== Far upstream element binding protein 3 (FUBP3) in Equus caballus ==

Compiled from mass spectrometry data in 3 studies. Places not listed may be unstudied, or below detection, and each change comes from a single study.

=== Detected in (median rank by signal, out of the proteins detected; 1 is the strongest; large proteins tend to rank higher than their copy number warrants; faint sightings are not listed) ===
* endometrium — no. 350 of 2000 (1 study)
* myofibroblasts — no. 740 of 3200 (1 study)
* deep digital flexor tendon — no. 2700 of 3900 (1 study)
* superficial digital flexor tendon — no. 3000 of 4600 (1 study)